Arabidopsis thaliana At4g11270 – Transducin/WD40 repeat-like superfamily protein

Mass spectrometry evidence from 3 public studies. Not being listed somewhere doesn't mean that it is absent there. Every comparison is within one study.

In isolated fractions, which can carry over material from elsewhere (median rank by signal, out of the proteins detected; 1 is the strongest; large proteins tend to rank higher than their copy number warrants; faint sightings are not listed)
seed, polysomes — no. 1200 of 6400 (1 study)

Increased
nitrogen starvation vs control with nitrogen, in atg5 knockout [Arabidopsis thaliana plants]: 3.8x (n=4)

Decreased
nitrogen starvation vs control with nitrogen, in atg7 knockout [Arabidopsis thaliana plants]: 3.5x (n=4)

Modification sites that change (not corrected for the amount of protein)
S1002 and/or S1005 phosphorylation (AT4G11270): phosphate vs phosphate-starved [Arabidopsis thaliana suspension cell cultures]: 4.2x higher (n=4)